Title: Proteome of SARS-CoV-2-infected primary human nasal epithelium at air–liquid interface, 72 hours after infection (1 to 307 of 4310)

Primary nasal epithelial cells from adult donors were differentiated at an air–liquid interface into a ciliated and secretory airway epithelium. The cultures were infected on their apical surface with an early clinical isolate of SARS-CoV-2 at a multiplicity of 0.1 and lysed 72 h later. Proteins were searched against both human and SARS-CoV-2 sequences.

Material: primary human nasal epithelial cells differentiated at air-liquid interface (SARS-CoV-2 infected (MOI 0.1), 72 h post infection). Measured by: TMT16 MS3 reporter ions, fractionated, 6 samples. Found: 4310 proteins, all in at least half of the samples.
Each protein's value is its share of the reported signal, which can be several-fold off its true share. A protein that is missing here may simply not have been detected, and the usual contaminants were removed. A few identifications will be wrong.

{"rank": 1, "gene name": "H2BC21/H2BC11", "organism": "Homo sapiens", "amount (ppm)": 22000}
{"rank": 2, "gene name": "KRT19", "organism": "Homo sapiens", "amount (ppm)": 16000}
{"rank": 3, "gene name": "N", "organism": "Severe acute respiratory syndrome coronavirus 2", "amount (ppm)": 14000}
{"rank": 4, "gene name": "HSPA8", "organism": "Homo sapiens", "amount (ppm)": 12000}
{"rank": 5, "gene name": "KRT8", "organism": "Homo sapiens", "amount (ppm)": 11000}
{"rank": 6, "gene name": "ACTB", "organism": "Homo sapiens", "amount (ppm)": 11000}
{"rank": 7, "gene name": "EEF1A1P5/EEF1A1", "organism": "Homo sapiens", "amount (ppm)": 11000}
{"rank": 8, "gene name": "HSP90AA1", "organism": "Homo sapiens", "amount (ppm)": 10000}
{"rank": 9, "gene name": "GAPDH", "organism": "Homo sapiens", "amount (ppm)": 10000}
{"rank": 10, "gene name": "PLEC", "organism": "Homo sapiens", "amount (ppm)": 8400}
{"rank": 11, "gene name": "PRDX1", "organism": "Homo sapiens", "amount (ppm)": 8300}
{"rank": 12, "gene name": "ANXA2/ANXA2P2", "organism": "Homo sapiens", "amount (ppm)": 8200}
{"rank": 13, "gene name": "TUBA1A/TUBA3D/TUBA3C", "organism": "Homo sapiens", "amount (ppm)": 8000}
{"rank": 14, "gene name": "KRT18", "organism": "Homo sapiens", "amount (ppm)": 7900}
{"rank": 15, "gene name": "H3-3A", "organism": "Homo sapiens", "amount (ppm)": 7800}
{"rank": 16, "gene name": "H2AC6/H2AC25/H2AC4", "organism": "Homo sapiens", "amount (ppm)": 7800}
{"rank": 17, "gene name": "ENO1", "organism": "Homo sapiens", "amount (ppm)": 7800}
{"rank": 18, "gene name": "HSPA1A/HSPA1B", "organism": "Homo sapiens", "amount (ppm)": 7700}
{"rank": 19, "gene name": "PKM", "organism": "Homo sapiens", "amount (ppm)": 7200}
{"rank": 20, "gene name": "TUBB4B/TUBB4A", "organism": "Homo sapiens", "amount (ppm)": 6700}
{"rank": 21, "gene name": "EZR", "organism": "Homo sapiens", "amount (ppm)": 6600}
{"rank": 22, "gene name": "GSTA1", "organism": "Homo sapiens", "amount (ppm)": 6400}
{"rank": 23, "gene name": "ANXA1", "organism": "Homo sapiens", "amount (ppm)": 6000}
{"rank": 24, "gene name": "ALDH3A1", "organism": "Homo sapiens", "amount (ppm)": 5900}
{"rank": 25, "gene name": "ALDOA", "organism": "Homo sapiens", "amount (ppm)": 5300}
{"rank": 26, "gene name": "S100A11", "organism": "Homo sapiens", "amount (ppm)": 5000}
{"rank": 27, "gene name": "H1-3", "organism": "Homo sapiens", "amount (ppm)": 5000}
{"rank": 28, "gene name": "KRT7", "organism": "Homo sapiens", "amount (ppm)": 4800}
{"rank": 29, "gene name": "S", "organism": "Severe acute respiratory syndrome coronavirus 2", "amount (ppm)": 4500}
{"rank": 30, "gene name": "H4C1", "organism": "Homo sapiens", "amount (ppm)": 4500}
{"rank": 31, "gene name": "ADH7", "organism": "Homo sapiens", "amount (ppm)": 4300}
{"rank": 32, "gene name": "AHNAK", "organism": "Homo sapiens", "amount (ppm)": 4300}
{"rank": 33, "gene name": "YWHAE", "organism": "Homo sapiens", "amount (ppm)": 4300}
{"rank": 34, "gene name": "HSPD1", "organism": "Homo sapiens", "amount (ppm)": 4200}
{"rank": 35, "gene name": "HSPB1", "organism": "Homo sapiens", "amount (ppm)": 4200}
{"rank": 36, "gene name": "ACTN4", "organism": "Homo sapiens", "amount (ppm)": 4100}
{"rank": 37, "gene name": "TPPP3", "organism": "Homo sapiens", "amount (ppm)": 4100}
{"rank": 38, "gene name": "ATP5F1A", "organism": "Homo sapiens", "amount (ppm)": 4100}
{"rank": 39, "gene name": "ALDH1A1", "organism": "Homo sapiens", "amount (ppm)": 4100}
{"rank": 40, "gene name": "TKT", "organism": "Homo sapiens", "amount (ppm)": 4000}
{"rank": 41, "gene name": "PGK1", "organism": "Homo sapiens", "amount (ppm)": 3800}
{"rank": 42, "gene name": "MYH14", "organism": "Homo sapiens", "amount (ppm)": 3400}
{"rank": 43, "gene name": "P4HB", "organism": "Homo sapiens", "amount (ppm)": 3400}
{"rank": 44, "gene name": "UBA1", "organism": "Homo sapiens", "amount (ppm)": 3400}
{"rank": 45, "gene name": "ATP1A1", "organism": "Homo sapiens", "amount (ppm)": 3300}
{"rank": 46, "gene name": "BPIFB1", "organism": "Homo sapiens", "amount (ppm)": 3300}
{"rank": 47, "gene name": "CAPS", "organism": "Homo sapiens", "amount (ppm)": 3300}
{"rank": 48, "gene name": "CLTC", "organism": "Homo sapiens", "amount (ppm)": 3200}
{"rank": 49, "gene name": "AKR1C1", "organism": "Homo sapiens", "amount (ppm)": 3200}
{"rank": 50, "gene name": "HSP90AB1", "organism": "Homo sapiens", "amount (ppm)": 3100}
{"rank": 51, "gene name": "CROCC", "organism": "Homo sapiens", "amount (ppm)": 3100}
{"rank": 52, "gene name": "LMNA", "organism": "Homo sapiens", "amount (ppm)": 3100}
{"rank": 53, "gene name": "GSN", "organism": "Homo sapiens", "amount (ppm)": 2900}
{"rank": 54, "gene name": "MYH9", "organism": "Homo sapiens", "amount (ppm)": 2900}
{"rank": 55, "gene name": "HSP90B1", "organism": "Homo sapiens", "amount (ppm)": 2800}
{"rank": 56, "gene name": "HSPA5", "organism": "Homo sapiens", "amount (ppm)": 2800}
{"rank": 57, "gene name": "EEF2", "organism": "Homo sapiens", "amount (ppm)": 2700}
{"rank": 58, "gene name": "PRDX5", "organism": "Homo sapiens", "amount (ppm)": 2700}
{"rank": 59, "gene name": "TPI1", "organism": "Homo sapiens", "amount (ppm)": 2700}
{"rank": 60, "gene name": "HSPE1", "organism": "Homo sapiens", "amount (ppm)": 2600}
{"rank": 61, "gene name": "CALR", "organism": "Homo sapiens", "amount (ppm)": 2600}
{"rank": 62, "gene name": "ANXA5", "organism": "Homo sapiens", "amount (ppm)": 2500}
{"rank": 63, "gene name": "SPTAN1", "organism": "Homo sapiens", "amount (ppm)": 2500}
{"rank": 64, "gene name": "HNRNPU", "organism": "Homo sapiens", "amount (ppm)": 2500}
{"rank": 65, "gene name": "PDIA3", "organism": "Homo sapiens", "amount (ppm)": 2400}
{"rank": 66, "gene name": "ADH1C/ADH1A", "organism": "Homo sapiens", "amount (ppm)": 2400}
{"rank": 67, "gene name": "NCL", "organism": "Homo sapiens", "amount (ppm)": 2300}
{"rank": 68, "gene name": "DYNC1H1", "organism": "Homo sapiens", "amount (ppm)": 2300}
{"rank": 69, "gene name": "CFL1", "organism": "Homo sapiens", "amount (ppm)": 2300}
{"rank": 70, "gene name": "PFN1", "organism": "Homo sapiens", "amount (ppm)": 2300}
{"rank": 71, "gene name": "ALOX15", "organism": "Homo sapiens", "amount (ppm)": 2300}
{"rank": 72, "gene name": "PPIA", "organism": "Homo sapiens", "amount (ppm)": 2200}
{"rank": 73, "gene name": "HNRNPK", "organism": "Homo sapiens", "amount (ppm)": 2200}
{"rank": 74, "gene name": "FASN", "organism": "Homo sapiens", "amount (ppm)": 2200}
{"rank": 75, "gene name": "MUC5AC", "organism": "Homo sapiens", "amount (ppm)": 2200}
{"rank": 76, "gene name": "SOD1", "organism": "Homo sapiens", "amount (ppm)": 2100}
{"rank": 77, "gene name": "PPL", "organism": "Homo sapiens", "amount (ppm)": 2100}
{"rank": 78, "gene name": "EPHX1", "organism": "Homo sapiens", "amount (ppm)": 2100}
{"rank": 79, "gene name": "CROCC2", "organism": "Homo sapiens", "amount (ppm)": 2100}
{"rank": 80, "gene name": "PGAM1", "organism": "Homo sapiens", "amount (ppm)": 2000}
{"rank": 81, "gene name": "LGALS3", "organism": "Homo sapiens", "amount (ppm)": 2000}
{"rank": 82, "gene name": "HADHA", "organism": "Homo sapiens", "amount (ppm)": 2000}
{"rank": 83, "gene name": "ATP5F1B", "organism": "Homo sapiens", "amount (ppm)": 2000}
{"rank": 84, "gene name": "ACO2", "organism": "Homo sapiens", "amount (ppm)": 2000}
{"rank": 85, "gene name": "VCP", "organism": "Homo sapiens", "amount (ppm)": 2000}
{"rank": 86, "gene name": "MVP", "organism": "Homo sapiens", "amount (ppm)": 1900}
{"rank": 87, "gene name": "RPS2", "organism": "Homo sapiens", "amount (ppm)": 1900}
{"rank": 88, "gene name": "SPATA18", "organism": "Homo sapiens", "amount (ppm)": 1800}
{"rank": 89, "gene name": "NQO1", "organism": "Homo sapiens", "amount (ppm)": 1800}
{"rank": 90, "gene name": "MDH2", "organism": "Homo sapiens", "amount (ppm)": 1800}
{"rank": 91, "gene name": "TALDO1", "organism": "Homo sapiens", "amount (ppm)": 1800}
{"rank": 92, "gene name": "ANXA4", "organism": "Homo sapiens", "amount (ppm)": 1800}
{"rank": 93, "gene name": "PGD", "organism": "Homo sapiens", "amount (ppm)": 1800}
{"rank": 94, "gene name": "SLC25A6", "organism": "Homo sapiens", "amount (ppm)": 1800}
{"rank": 95, "gene name": "DSP", "organism": "Homo sapiens", "amount (ppm)": 1800}
{"rank": 96, "gene name": "FLNA", "organism": "Homo sapiens", "amount (ppm)": 1800}
{"rank": 97, "gene name": "NME2/NME1", "organism": "Homo sapiens", "amount (ppm)": 1700}
{"rank": 98, "gene name": "SELENBP1", "organism": "Homo sapiens", "amount (ppm)": 1700}
{"rank": 99, "gene name": "NPM1", "organism": "Homo sapiens", "amount (ppm)": 1700}
{"rank": 100, "gene name": "HNRNPA2B1", "organism": "Homo sapiens", "amount (ppm)": 1700}
{"rank": 101, "gene name": "M", "organism": "Severe acute respiratory syndrome coronavirus 2", "amount (ppm)": 1700}
{"rank": 102, "gene name": "SPTBN1", "organism": "Homo sapiens", "amount (ppm)": 1700}
{"rank": 103, "gene name": "SAMHD1", "organism": "Homo sapiens", "amount (ppm)": 1700}
{"rank": 104, "gene name": "RPL7", "organism": "Homo sapiens", "amount (ppm)": 1700}
{"rank": 105, "gene name": "CLIC1", "organism": "Homo sapiens", "amount (ppm)": 1700}
{"rank": 106, "gene name": "CTSD", "organism": "Homo sapiens", "amount (ppm)": 1600}
{"rank": 107, "gene name": "CES1", "organism": "Homo sapiens", "amount (ppm)": 1600}
{"rank": 108, "gene name": "LAP3", "organism": "Homo sapiens", "amount (ppm)": 1600}
{"rank": 109, "gene name": "MUC5B", "organism": "Homo sapiens", "amount (ppm)": 1500}
{"rank": 110, "gene name": "PDCD6IP", "organism": "Homo sapiens", "amount (ppm)": 1500}
{"rank": 111, "gene name": "MDH1", "organism": "Homo sapiens", "amount (ppm)": 1500}
{"rank": 112, "gene name": "VDAC1", "organism": "Homo sapiens", "amount (ppm)": 1500}
{"rank": 113, "gene name": "GSTP1", "organism": "Homo sapiens", "amount (ppm)": 1500}
{"rank": 114, "gene name": "TUFM", "organism": "Homo sapiens", "amount (ppm)": 1500}
{"rank": 115, "gene name": "MX1", "organism": "Homo sapiens", "amount (ppm)": 1500}
{"rank": 116, "gene name": "HNRNPM", "organism": "Homo sapiens", "amount (ppm)": 1500}
{"rank": 117, "gene name": "YWHAZ", "organism": "Homo sapiens", "amount (ppm)": 1500}
{"rank": 118, "gene name": "POR", "organism": "Homo sapiens", "amount (ppm)": 1500}
{"rank": 119, "gene name": "CCT8", "organism": "Homo sapiens", "amount (ppm)": 1500}
{"rank": 120, "gene name": "RPL18A", "organism": "Homo sapiens", "amount (ppm)": 1500}
{"rank": 121, "gene name": "HSPA4", "organism": "Homo sapiens", "amount (ppm)": 1400}
{"rank": 122, "gene name": "WDR1", "organism": "Homo sapiens", "amount (ppm)": 1400}
{"rank": 123, "gene name": "GPI", "organism": "Homo sapiens", "amount (ppm)": 1400}
{"rank": 124, "gene name": "XRCC5", "organism": "Homo sapiens", "amount (ppm)": 1400}
{"rank": 125, "gene name": "RUVBL1", "organism": "Homo sapiens", "amount (ppm)": 1400}
{"rank": 126, "gene name": "HMGB1/HMGB1P1", "organism": "Homo sapiens", "amount (ppm)": 1400}
{"rank": 127, "gene name": "PHB2", "organism": "Homo sapiens", "amount (ppm)": 1400}
{"rank": 128, "gene name": "RRBP1", "organism": "Homo sapiens", "amount (ppm)": 1400}
{"rank": 129, "gene name": "UGP2", "organism": "Homo sapiens", "amount (ppm)": 1400}
{"rank": 130, "gene name": "IQGAP1", "organism": "Homo sapiens", "amount (ppm)": 1400}
{"rank": 131, "gene name": "CCT3", "organism": "Homo sapiens", "amount (ppm)": 1300}
{"rank": 132, "gene name": "AKR1A1", "organism": "Homo sapiens", "amount (ppm)": 1300}
{"rank": 133, "gene name": "GNB2", "organism": "Homo sapiens", "amount (ppm)": 1300}
{"rank": 134, "gene name": "RPS6", "organism": "Homo sapiens", "amount (ppm)": 1300}
{"rank": 135, "gene name": "ISG15", "organism": "Homo sapiens", "amount (ppm)": 1300}
{"rank": 136, "gene name": "RUVBL2", "organism": "Homo sapiens", "amount (ppm)": 1300}
{"rank": 137, "gene name": "SLPI", "organism": "Homo sapiens", "amount (ppm)": 1300}
{"rank": 138, "gene name": "RPL7A", "organism": "Homo sapiens", "amount (ppm)": 1300}
{"rank": 139, "gene name": "HNRNPR", "organism": "Homo sapiens", "amount (ppm)": 1300}
{"rank": 140, "gene name": "PRDX2", "organism": "Homo sapiens", "amount (ppm)": 1300}
{"rank": 141, "gene name": "GSR", "organism": "Homo sapiens", "amount (ppm)": 1300}
{"rank": 142, "gene name": "IDH1", "organism": "Homo sapiens", "amount (ppm)": 1300}
{"rank": 143, "gene name": "CSTB", "organism": "Homo sapiens", "amount (ppm)": 1200}
{"rank": 144, "gene name": "VCL", "organism": "Homo sapiens", "amount (ppm)": 1200}
{"rank": 145, "gene name": "PRKDC", "organism": "Homo sapiens", "amount (ppm)": 1200}
{"rank": 146, "gene name": "RAN", "organism": "Homo sapiens", "amount (ppm)": 1200}
{"rank": 147, "gene name": "HADHB", "organism": "Homo sapiens", "amount (ppm)": 1200}
{"rank": 148, "gene name": "CCT2", "organism": "Homo sapiens", "amount (ppm)": 1200}
{"rank": 149, "gene name": "H1-0", "organism": "Homo sapiens", "amount (ppm)": 1200}
{"rank": 150, "gene name": "LMNB2", "organism": "Homo sapiens", "amount (ppm)": 1200}
{"rank": 151, "gene name": "EPPK1", "organism": "Homo sapiens", "amount (ppm)": 1200}
{"rank": 152, "gene name": "CAST", "organism": "Homo sapiens", "amount (ppm)": 1200}
{"rank": 153, "gene name": "PEBP1", "organism": "Homo sapiens", "amount (ppm)": 1200}
{"rank": 154, "gene name": "DNAH5", "organism": "Homo sapiens", "amount (ppm)": 1200}
{"rank": 155, "gene name": "PYGB", "organism": "Homo sapiens", "amount (ppm)": 1200}
{"rank": 156, "gene name": "PDIA4", "organism": "Homo sapiens", "amount (ppm)": 1200}
{"rank": 157, "gene name": "HK1", "organism": "Homo sapiens", "amount (ppm)": 1200}
{"rank": 158, "gene name": "MYOF", "organism": "Homo sapiens", "amount (ppm)": 1200}
{"rank": 159, "gene name": "NHERF1", "organism": "Homo sapiens", "amount (ppm)": 1200}
{"rank": 160, "gene name": "FLNB", "organism": "Homo sapiens", "amount (ppm)": 1200}
{"rank": 161, "gene name": "SERPINB5", "organism": "Homo sapiens", "amount (ppm)": 1200}
{"rank": 162, "gene name": "RPS24", "organism": "Homo sapiens", "amount (ppm)": 1200}
{"rank": 163, "gene name": "PSME2", "organism": "Homo sapiens", "amount (ppm)": 1200}
{"rank": 164, "gene name": "PSME1", "organism": "Homo sapiens", "amount (ppm)": 1100}
{"rank": 165, "gene name": "PRDX6", "organism": "Homo sapiens", "amount (ppm)": 1100}
{"rank": 166, "gene name": "RAB1A", "organism": "Homo sapiens", "amount (ppm)": 1100}
{"rank": 167, "gene name": "RPS27A/UBB/UBC", "organism": "Homo sapiens", "amount (ppm)": 1100}
{"rank": 168, "gene name": "MACROH2A1", "organism": "Homo sapiens", "amount (ppm)": 1100}
{"rank": 169, "gene name": "LDHB", "organism": "Homo sapiens", "amount (ppm)": 1100}
{"rank": 170, "gene name": "PPIB", "organism": "Homo sapiens", "amount (ppm)": 1100}
{"rank": 171, "gene name": "RPN1", "organism": "Homo sapiens", "amount (ppm)": 1100}
{"rank": 172, "gene name": "RPS3A", "organism": "Homo sapiens", "amount (ppm)": 1100}
{"rank": 173, "gene name": "TPM3", "organism": "Homo sapiens", "amount (ppm)": 1100}
{"rank": 174, "gene name": "RPL3", "organism": "Homo sapiens", "amount (ppm)": 1100}
{"rank": 175, "gene name": "CCT4", "organism": "Homo sapiens", "amount (ppm)": 1100}
{"rank": 176, "gene name": "ASS1", "organism": "Homo sapiens", "amount (ppm)": 1100}
{"rank": 177, "gene name": "PARK7", "organism": "Homo sapiens", "amount (ppm)": 1100}
{"rank": 178, "gene name": "HSPA9", "organism": "Homo sapiens", "amount (ppm)": 1100}
{"rank": 179, "gene name": "VDAC2", "organism": "Homo sapiens", "amount (ppm)": 1100}
{"rank": 180, "gene name": "COX4I1", "organism": "Homo sapiens", "amount (ppm)": 1100}
{"rank": 181, "gene name": "CAP1", "organism": "Homo sapiens", "amount (ppm)": 1100}
{"rank": 182, "gene name": "ATP5IF1", "organism": "Homo sapiens", "amount (ppm)": 1100}
{"rank": 183, "gene name": "SFPQ", "organism": "Homo sapiens", "amount (ppm)": 1100}
{"rank": 184, "gene name": "LASP1", "organism": "Homo sapiens", "amount (ppm)": 1100}
{"rank": 185, "gene name": "RPL29", "organism": "Homo sapiens", "amount (ppm)": 1000}
{"rank": 186, "gene name": "PYGL", "organism": "Homo sapiens", "amount (ppm)": 1000}
{"rank": 187, "gene name": "RPL13A", "organism": "Homo sapiens", "amount (ppm)": 1000}
{"rank": 188, "gene name": "GANAB", "organism": "Homo sapiens", "amount (ppm)": 1000}
{"rank": 189, "gene name": "CLIC6", "organism": "Homo sapiens", "amount (ppm)": 1000}
{"rank": 190, "gene name": "RPS3", "organism": "Homo sapiens", "amount (ppm)": 1000}
{"rank": 191, "gene name": "RPS4X", "organism": "Homo sapiens", "amount (ppm)": 1000}
{"rank": 192, "gene name": "C3", "organism": "Homo sapiens", "amount (ppm)": 1000}
{"rank": 193, "gene name": "FTH1", "organism": "Homo sapiens", "amount (ppm)": 1000}
{"rank": 194, "gene name": "LDHA", "organism": "Homo sapiens", "amount (ppm)": 1000}
{"rank": 195, "gene name": "PPP6R2", "organism": "Homo sapiens", "amount (ppm)": 1000}
{"rank": 196, "gene name": "DHX9", "organism": "Homo sapiens", "amount (ppm)": 1000}
{"rank": 197, "gene name": "ADH5", "organism": "Homo sapiens", "amount (ppm)": 1000}
{"rank": 198, "gene name": "ALDH3B1", "organism": "Homo sapiens", "amount (ppm)": 1000}
{"rank": 199, "gene name": "SFN", "organism": "Homo sapiens", "amount (ppm)": 1000}
{"rank": 200, "gene name": "UGDH", "organism": "Homo sapiens", "amount (ppm)": 990}
{"rank": 201, "gene name": "RPL28", "organism": "Homo sapiens", "amount (ppm)": 980}
{"rank": 202, "gene name": "RPL15", "organism": "Homo sapiens", "amount (ppm)": 980}
{"rank": 203, "gene name": "ALDH9A1", "organism": "Homo sapiens", "amount (ppm)": 970}
{"rank": 204, "gene name": "RPL4", "organism": "Homo sapiens", "amount (ppm)": 960}
{"rank": 205, "gene name": "RPL31", "organism": "Homo sapiens", "amount (ppm)": 960}
{"rank": 206, "gene name": "TCP1", "organism": "Homo sapiens", "amount (ppm)": 960}
{"rank": 207, "gene name": "CAND1", "organism": "Homo sapiens", "amount (ppm)": 950}
{"rank": 208, "gene name": "HNRNPL", "organism": "Homo sapiens", "amount (ppm)": 950}
{"rank": 209, "gene name": "CKB", "organism": "Homo sapiens", "amount (ppm)": 950}
{"rank": 210, "gene name": "PCBP1", "organism": "Homo sapiens", "amount (ppm)": 940}
{"rank": 211, "gene name": "RNPEP", "organism": "Homo sapiens", "amount (ppm)": 940}
{"rank": 212, "gene name": "H1-5", "organism": "Homo sapiens", "amount (ppm)": 940}
{"rank": 213, "gene name": "S100A8", "organism": "Homo sapiens", "amount (ppm)": 940}
{"rank": 214, "gene name": "XRCC6", "organism": "Homo sapiens", "amount (ppm)": 940}
{"rank": 215, "gene name": "ETFA", "organism": "Homo sapiens", "amount (ppm)": 940}
{"rank": 216, "gene name": "KTN1", "organism": "Homo sapiens", "amount (ppm)": 930}
{"rank": 217, "gene name": "HSPH1", "organism": "Homo sapiens", "amount (ppm)": 930}
{"rank": 218, "gene name": "CBR1", "organism": "Homo sapiens", "amount (ppm)": 930}
{"rank": 219, "gene name": "CTNND1", "organism": "Homo sapiens", "amount (ppm)": 930}
{"rank": 220, "gene name": "CNDP2", "organism": "Homo sapiens", "amount (ppm)": 920}
{"rank": 221, "gene name": "CTNNA1", "organism": "Homo sapiens", "amount (ppm)": 920}
{"rank": 222, "gene name": "RPL8", "organism": "Homo sapiens", "amount (ppm)": 920}
{"rank": 223, "gene name": "ATP2A2", "organism": "Homo sapiens", "amount (ppm)": 910}
{"rank": 224, "gene name": "S100A6", "organism": "Homo sapiens", "amount (ppm)": 910}
{"rank": 225, "gene name": "VDAC3", "organism": "Homo sapiens", "amount (ppm)": 910}
{"rank": 226, "gene name": "RBMX/RBMXL1", "organism": "Homo sapiens", "amount (ppm)": 910}
{"rank": 227, "gene name": "ERICH3", "organism": "Homo sapiens", "amount (ppm)": 910}
{"rank": 228, "gene name": "CCT6A", "organism": "Homo sapiens", "amount (ppm)": 900}
{"rank": 229, "gene name": "CAPN1", "organism": "Homo sapiens", "amount (ppm)": 900}
{"rank": 230, "gene name": "STIP1", "organism": "Homo sapiens", "amount (ppm)": 890}
{"rank": 231, "gene name": "SSB", "organism": "Homo sapiens", "amount (ppm)": 890}
{"rank": 232, "gene name": "TAGLN2", "organism": "Homo sapiens", "amount (ppm)": 890}
{"rank": 233, "gene name": "ST13/ST13P5/ST13P4", "organism": "Homo sapiens", "amount (ppm)": 890}
{"rank": 234, "gene name": "AHCY", "organism": "Homo sapiens", "amount (ppm)": 880}
{"rank": 235, "gene name": "ILF3", "organism": "Homo sapiens", "amount (ppm)": 880}
{"rank": 236, "gene name": "LMNB1", "organism": "Homo sapiens", "amount (ppm)": 870}
{"rank": 237, "gene name": "CCT7", "organism": "Homo sapiens", "amount (ppm)": 870}
{"rank": 238, "gene name": "LGALS7", "organism": "Homo sapiens", "amount (ppm)": 870}
{"rank": 239, "gene name": "EIF3A", "organism": "Homo sapiens", "amount (ppm)": 870}
{"rank": 240, "gene name": "DDX17", "organism": "Homo sapiens", "amount (ppm)": 860}
{"rank": 241, "gene name": "RPL12", "organism": "Homo sapiens", "amount (ppm)": 850}
{"rank": 242, "gene name": "KHSRP", "organism": "Homo sapiens", "amount (ppm)": 850}
{"rank": 243, "gene name": "GLUD1/GLUD2", "organism": "Homo sapiens", "amount (ppm)": 850}
{"rank": 244, "gene name": "CS", "organism": "Homo sapiens", "amount (ppm)": 850}
{"rank": 245, "gene name": "CANX", "organism": "Homo sapiens", "amount (ppm)": 840}
{"rank": 246, "gene name": "BCAP31", "organism": "Homo sapiens", "amount (ppm)": 840}
{"rank": 247, "gene name": "RPS5", "organism": "Homo sapiens", "amount (ppm)": 830}
{"rank": 248, "gene name": "SET/SETSIP", "organism": "Homo sapiens", "amount (ppm)": 830}
{"rank": 249, "gene name": "RPL23", "organism": "Homo sapiens", "amount (ppm)": 820}
{"rank": 250, "gene name": "NUDC", "organism": "Homo sapiens", "amount (ppm)": 820}
{"rank": 251, "gene name": "BLVRB", "organism": "Homo sapiens", "amount (ppm)": 820}
{"rank": 252, "gene name": "RPL19", "organism": "Homo sapiens", "amount (ppm)": 820}
{"rank": 253, "gene name": "RACK1", "organism": "Homo sapiens", "amount (ppm)": 820}
{"rank": 254, "gene name": "MIF", "organism": "Homo sapiens", "amount (ppm)": 820}
{"rank": 255, "gene name": "TPT1", "organism": "Homo sapiens", "amount (ppm)": 810}
{"rank": 256, "gene name": "PIGR", "organism": "Homo sapiens", "amount (ppm)": 810}
{"rank": 257, "gene name": "CIMAP1B", "organism": "Homo sapiens", "amount (ppm)": 810}
{"rank": 258, "gene name": "NONO", "organism": "Homo sapiens", "amount (ppm)": 800}
{"rank": 259, "gene name": "MT-CO2", "organism": "Homo sapiens", "amount (ppm)": 800}
{"rank": 260, "gene name": "GCLC", "organism": "Homo sapiens", "amount (ppm)": 800}
{"rank": 261, "gene name": "MT1X", "organism": "Homo sapiens", "amount (ppm)": 800}
{"rank": 262, "gene name": "SOD2", "organism": "Homo sapiens", "amount (ppm)": 800}
{"rank": 263, "gene name": "ATP5F1C", "organism": "Homo sapiens", "amount (ppm)": 800}
{"rank": 264, "gene name": "SERPINB1", "organism": "Homo sapiens", "amount (ppm)": 790}
{"rank": 265, "gene name": "RPS16", "organism": "Homo sapiens", "amount (ppm)": 780}
{"rank": 266, "gene name": "RPL6", "organism": "Homo sapiens", "amount (ppm)": 780}
{"rank": 267, "gene name": "NPEPPS", "organism": "Homo sapiens", "amount (ppm)": 780}
{"rank": 268, "gene name": "HINT1", "organism": "Homo sapiens", "amount (ppm)": 780}
{"rank": 269, "gene name": "ATP1B1", "organism": "Homo sapiens", "amount (ppm)": 780}
{"rank": 270, "gene name": "UQCRC2", "organism": "Homo sapiens", "amount (ppm)": 780}
{"rank": 271, "gene name": "CDC42", "organism": "Homo sapiens", "amount (ppm)": 770}
{"rank": 272, "gene name": "RPS12", "organism": "Homo sapiens", "amount (ppm)": 770}
{"rank": 273, "gene name": "PHB1", "organism": "Homo sapiens", "amount (ppm)": 770}
{"rank": 274, "gene name": "RPL10", "organism": "Homo sapiens", "amount (ppm)": 760}
{"rank": 275, "gene name": "RSPH1", "organism": "Homo sapiens", "amount (ppm)": 750}
{"rank": 276, "gene name": "SLC25A24", "organism": "Homo sapiens", "amount (ppm)": 750}
{"rank": 277, "gene name": "ATP5PO", "organism": "Homo sapiens", "amount (ppm)": 750}
{"rank": 278, "gene name": "CRIP1", "organism": "Homo sapiens", "amount (ppm)": 750}
{"rank": 279, "gene name": "RPL5", "organism": "Homo sapiens", "amount (ppm)": 750}
{"rank": 280, "gene name": "TGM2", "organism": "Homo sapiens", "amount (ppm)": 750}
{"rank": 281, "gene name": "RPS9", "organism": "Homo sapiens", "amount (ppm)": 740}
{"rank": 282, "gene name": "FH", "organism": "Homo sapiens", "amount (ppm)": 740}
{"rank": 283, "gene name": "IDH2", "organism": "Homo sapiens", "amount (ppm)": 740}
{"rank": 284, "gene name": "PRPF8", "organism": "Homo sapiens", "amount (ppm)": 740}
{"rank": 285, "gene name": "FMO3", "organism": "Homo sapiens", "amount (ppm)": 740}
{"rank": 286, "gene name": "LRPPRC", "organism": "Homo sapiens", "amount (ppm)": 730}
{"rank": 287, "gene name": "RPS18", "organism": "Homo sapiens", "amount (ppm)": 730}
{"rank": 288, "gene name": "HNRNPA1/HNRNPA1L2", "organism": "Homo sapiens", "amount (ppm)": 730}
{"rank": 289, "gene name": "G6PD", "organism": "Homo sapiens", "amount (ppm)": 730}
{"rank": 290, "gene name": "FABP5", "organism": "Homo sapiens", "amount (ppm)": 730}
{"rank": 291, "gene name": "SDHA", "organism": "Homo sapiens", "amount (ppm)": 730}
{"rank": 292, "gene name": "ARF3", "organism": "Homo sapiens", "amount (ppm)": 730}
{"rank": 293, "gene name": "SLC25A3", "organism": "Homo sapiens", "amount (ppm)": 730}
{"rank": 294, "gene name": "EIF4A1", "organism": "Homo sapiens", "amount (ppm)": 720}
{"rank": 295, "gene name": "NANS", "organism": "Homo sapiens", "amount (ppm)": 720}
{"rank": 296, "gene name": "JUP", "organism": "Homo sapiens", "amount (ppm)": 720}
{"rank": 297, "gene name": "RPL17", "organism": "Homo sapiens", "amount (ppm)": 710}
{"rank": 298, "gene name": "CAT", "organism": "Homo sapiens", "amount (ppm)": 710}
{"rank": 299, "gene name": "SQOR", "organism": "Homo sapiens", "amount (ppm)": 710}
{"rank": 300, "gene name": "FDXR", "organism": "Homo sapiens", "amount (ppm)": 710}
{"rank": 301, "gene name": "RPL14", "organism": "Homo sapiens", "amount (ppm)": 700}
{"rank": 302, "gene name": "PABPC1/PABPC3", "organism": "Homo sapiens", "amount (ppm)": 700}
{"rank": 303, "gene name": "TSPO", "organism": "Homo sapiens", "amount (ppm)": 700}
{"rank": 304, "gene name": "ARHGAP18", "organism": "Homo sapiens", "amount (ppm)": 700}
{"rank": 305, "gene name": "TNC", "organism": "Homo sapiens", "amount (ppm)": 700}
{"rank": 306, "gene name": "IMMT", "organism": "Homo sapiens", "amount (ppm)": 700}
{"rank": 307, "gene name": "HNRNPC", "organism": "Homo sapiens", "amount (ppm)": 690}

The viral nucleocapsid (N) protein ranks among the most abundant proteins in the lysate, and spike glycoprotein also appears in the upper part of the list, which shows substantial viral replication by three days. The remainder resembles an airway epithelium, with keratins 8, 18, 19 and 7, ALDH3A1, GSTA1, and ciliary proteins such as TPPP3, CAPS and rootletin.